**Odf1, Outer dense fiber protein 1, Mus musculus**

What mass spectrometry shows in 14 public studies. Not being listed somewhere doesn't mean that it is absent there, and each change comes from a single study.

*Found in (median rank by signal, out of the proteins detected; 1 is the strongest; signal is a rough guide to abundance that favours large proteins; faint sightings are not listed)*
  testis | #320 of 4400 (6 studies, 39 to 370)
  round spermatids | #880 of 5200 (1 study)
  sperm | #820 of 4200 (3 studies, 120 to 1800)
  1-cell embryo | #980 of 1500 (1 study)

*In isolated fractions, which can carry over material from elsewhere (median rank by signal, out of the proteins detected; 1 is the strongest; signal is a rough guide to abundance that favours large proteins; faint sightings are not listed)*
  testis, extracellular vesicles | #140 of 500 (1 study)

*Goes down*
  sperm from the cauda epididymis of 8-week-old male mice | Tmem232 knockout vs wild type | 2.5-fold (n=3)
  testes of adult mice | Mov10l1 conditional knockout vs littermate control | 4.5-fold (n=5)
  testis of six-week-old male C57 mice | NHWD870 (4 mg/kg, 3 weeks) vs untreated | 1.7-fold (n=3)